**Serum bile acids in lean male Wistar rats given an oral antibiotic cocktail**

Male Wistar rats kept lean on standard chow were given ampicillin, vancomycin, neomycin and metronidazole in their drinking water to deplete the gut microbiota, and their serum bile acids were compared with untreated lean rats using a targeted LC-MS/MS panel. The liver makes primary bile acids and conjugates them to taurine or glycine. Gut bacteria remove these conjugates and convert primary bile acids into secondary forms such as deoxycholic, lithocholic, hyodeoxycholic and ω-muricholic acid.

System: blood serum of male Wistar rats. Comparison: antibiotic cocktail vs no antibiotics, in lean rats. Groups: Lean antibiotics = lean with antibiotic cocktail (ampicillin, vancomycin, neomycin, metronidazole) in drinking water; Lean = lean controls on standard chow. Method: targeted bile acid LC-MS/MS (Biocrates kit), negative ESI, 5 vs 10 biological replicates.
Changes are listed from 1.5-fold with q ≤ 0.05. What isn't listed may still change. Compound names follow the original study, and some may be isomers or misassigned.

Of 18 compounds compared, none was higher and 13 lower in “Lean antibiotics” than in “Lean”.

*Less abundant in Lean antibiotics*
name,fold,same direction in
Cholic acid,92×,4/4
Chenodeoxycholic acid,17×,5/5
alpha-Muricholic acid,17×,5/5
omega-Muricholic acid,16×,5/5
Glycoursodeoxycholic acid,11×,5/5
Glycocholic acid,8.9×,5/5
Tauroursodeoxycholic acid,4.8×,5/5
beta-Muricholic acid,4.7×,5/5
Hyodeoxycholic acid,3.5×,5/5
Glycodeoxycholic acid,3.2×,5/5
Glycochenodeoxycholic acid,2.3×,5/5
Deoxycholic acid,2.1×,5/5

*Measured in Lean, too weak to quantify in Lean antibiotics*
compound,replicates detected
Ursodeoxycholic acid,10/10

Unconjugated primary bile acids fell sharply with antibiotics: cholic acid about 92-fold, and chenodeoxycholic and α-muricholic acid about 17-fold. Bacterially derived species such as ω-muricholic, hyodeoxycholic and deoxycholic acid also dropped, and ursodeoxycholic acid was not detected in treated rats. Conjugated species such as glycocholic and glycoursodeoxycholic acid fell as well. The loss of secondary bile acids fits a loss of microbial 7α-dehydroxylation. The study does not state the exact length of antibiotic treatment.